## LOC100279917, 3-oxoacyl-[acyl-carrier-protein] synthase, Zea mays [B6TGG7]

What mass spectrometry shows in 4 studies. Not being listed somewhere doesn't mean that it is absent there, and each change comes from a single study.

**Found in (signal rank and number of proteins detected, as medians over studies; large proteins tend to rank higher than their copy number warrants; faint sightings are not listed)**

root — #440 of 1000 (2 studies, 320 to 560)
root (Zea mays with Herbaspirillum seropedicae) — #540 of 1000 (1 study)
leaf — #860 of 1500 (3 studies, 460 to 1100)

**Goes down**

PEG osmotic stress vs control in sensitive line, in leaves of popcorn maize seedlings of the osmotic-sensitive inbred line 1877-3: 2.1x (n=3)